# Danio rerio hmga1a High mobility group protein HMG-I/HMG-Y [Q6NV11]

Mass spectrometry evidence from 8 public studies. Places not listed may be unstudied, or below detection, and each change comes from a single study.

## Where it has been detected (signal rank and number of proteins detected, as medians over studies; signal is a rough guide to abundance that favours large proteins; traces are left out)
- endothelial cells; rank 65 of 2000 (1 study)
- PAC2 cells; rank 170 of 6400 (1 study)
- larva; rank 260 of 1300 (1 study)
- telencephalon; rank 230 of 700 (1 study)
- larval trunk; rank 780 of 5700 (1 study)
- atrium; rank 770 of 5300 (1 study)
- medulla oblongata; rank 280 of 580 (1 study)
- ventricle; rank 1000 of 5000 (1 study)
- tectum and habenula; rank 460 of 720 (1 study)
- embryo; rank 1100 of 3800 (1 study)
- sperm; rank 1200 of 4700 (1 study)

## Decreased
- day 14 (stationary phase) vs day 8 (exponential phase) — zebrafish PAC2 embryonic cell line cultured cells — 2.1-fold (n=4)